# TTK (TTK protein kinase) in Gallus gallus [A0A8V0XCY6]

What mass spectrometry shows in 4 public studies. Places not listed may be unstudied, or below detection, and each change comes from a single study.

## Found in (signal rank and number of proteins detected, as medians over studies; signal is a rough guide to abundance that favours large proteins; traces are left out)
- DT40 cells — rank 2200 of 5100 (2 studies, 1800 to 2700)
- midbrain — rank 3900 of 5800 (1 study)

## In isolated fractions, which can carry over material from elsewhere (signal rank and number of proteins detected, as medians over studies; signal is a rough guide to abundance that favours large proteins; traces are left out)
- DT40 cells, chromatin — rank 1700 of 5700 (1 study)

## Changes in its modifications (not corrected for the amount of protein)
- S455 phosphorylation (A0A3Q2UNU4): chicken embryos (blastoderm); 4 h incubation at 37.8 °C vs diapause: 1.4x higher (n=3)